Title: PIP (Prolactin-inducible protein), Homo sapiens

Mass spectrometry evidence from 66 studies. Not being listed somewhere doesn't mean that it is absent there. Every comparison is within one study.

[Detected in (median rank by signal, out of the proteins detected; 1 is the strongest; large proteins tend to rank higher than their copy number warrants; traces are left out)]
* sweat | rank 3 of 920 (2 studies)
* ocular surface | rank 7 of 1600 (1 study)
* saliva (microbial community with Homo sapiens) | rank 7 of 1100 (1 study)
* municipal wastewater influent (microbial community with Homo sapiens) | rank 39 of 9000 (1 study)
* sputum | rank 20 of 960 (5 studies, 8 to 70)
* saliva | rank 15 of 520 (17 studies, middle half 11 to 18)
* seminal vesicle | rank 31 of 1800 (1 study)
* dental plaque (microbial community with Homo sapiens) | rank 55 of 2500 (1 study)
* buccal epithelial cells | rank 31 of 440 (1 study)
* dental calculus (microbial community with Homo sapiens) | rank 13 of 78 (5 studies, 9 to 20)
* dental calculus | rank 11 of 36 (3 studies, 10 to 15)
* skin epidermis | rank 48 of 240 (1 study)
* salivary gland stones | rank 46 of 190 (2 studies, 31 to 62)
* gingival crevicular fluid (Homo sapiens with microbial community) | rank 200 of 2500 (1 study)
* upper respiratory tract swabs (Homo sapiens with Severe acute respiratory syndrome coronavirus 2) | rank 190 of 1200 (1 study)
* skin dermal-epidermal junction | rank 190 of 920 (1 study)
* stratum corneum | rank 400 of 3500 (1 study)
* gingival crevicular fluid | rank 270 of 880 (1 study)
* dermis | rank 460 of 810 (1 study)
* skin | rank 720 of 2000 (11 studies, middle half 340 to 1000)
* dermal interstitial fluid | rank 520 of 900 (1 study)
* epidermis | rank 840 of 1400 (2 studies, 22 to 1700)
* melanoma | rank 2700 of 4800 (1 study)
* HGEK-16 gingival keratinocytes (Homo sapiens with Aggregatibacter actinomycetemcomitans) | rank 2300 of 3300 (1 study)
* HGEK-16 gingival keratinocytes (Homo sapiens with Aggregatibacter aphrophilus) | rank 2300 of 3300 (1 study)
* head and neck squamous cell carcinoma tumor | rank 3800 of 9200 (1 study)

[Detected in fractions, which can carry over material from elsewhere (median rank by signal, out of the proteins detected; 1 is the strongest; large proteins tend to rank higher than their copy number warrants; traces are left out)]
* dental calculus, insoluble fraction (microbial community with Homo sapiens) | rank 5 of 290 (1 study)
* salivary pellicle, 3-min pellicle | rank 15 of 350 (1 study)
* salivary pellicle, pellicle | rank 18 of 450 (1 study)
* saliva, extracellular vesicles | rank 33 of 660 (3 studies, 11 to 35)
* skin, amyloid fibril extract | rank 230 of 1900 (1 study)

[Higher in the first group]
* saliva of adults with stage III grade C periodontitis; 6 months after non-surgical periodontal treatment vs before treatment: 1.8-fold (n=10)
* skin tape strips from adults with moderate-to-severe atopic dermatitis, abrocitinib arm; abrocitinib 4 weeks vs before treatment, lesional skin: 3.4-fold (n=11)

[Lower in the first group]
* full-thickness skin biopsies from leg wounds of healthy older adults; 2 days after wounding vs 1 day after wounding: 1.6-fold (n=14)
* full-thickness skin biopsies from leg wounds of healthy older adults; 7 days after wounding vs 1 day after wounding: 2.2-fold (n=14)